WDR77 (WD repeat domain 77), Equus caballus

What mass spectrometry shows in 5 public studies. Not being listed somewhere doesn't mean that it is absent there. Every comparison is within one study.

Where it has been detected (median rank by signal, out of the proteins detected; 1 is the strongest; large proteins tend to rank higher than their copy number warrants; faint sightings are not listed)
* superficial digital flexor tendon: rank 980 of 4600 (1 study)
* common digital extensor tendon: rank 1000 of 3800 (1 study)
* articular cartilage: rank 950 of 3000 (1 study)
* deep digital flexor tendon: rank 1200 of 3900 (1 study)
* left atrium: rank 1200 of 3100 (3 studies, 590 to 2200)
* right atrium: rank 1600 of 3900 (2 studies, 1200 to 2000)
* left ventricle: rank 1700 of 3600 (2 studies, 1100 to 2200)
* right ventricle: rank 2100 of 4600 (1 study)